== PTPRN (Protein tyrosine phosphatase receptor type N) in Macaca fascicularis ==

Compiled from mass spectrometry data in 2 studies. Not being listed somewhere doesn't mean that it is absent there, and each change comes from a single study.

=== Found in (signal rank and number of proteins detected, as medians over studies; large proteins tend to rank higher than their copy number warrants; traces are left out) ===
  cerebral cortex [#2200 of 5300 (1 study)]
  spinal cord [#2300 of 5200 (1 study)]

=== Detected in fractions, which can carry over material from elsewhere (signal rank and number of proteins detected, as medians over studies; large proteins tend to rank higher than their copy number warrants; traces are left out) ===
  cerebral cortex, synaptosomes [#2300 of 7900 (1 study)]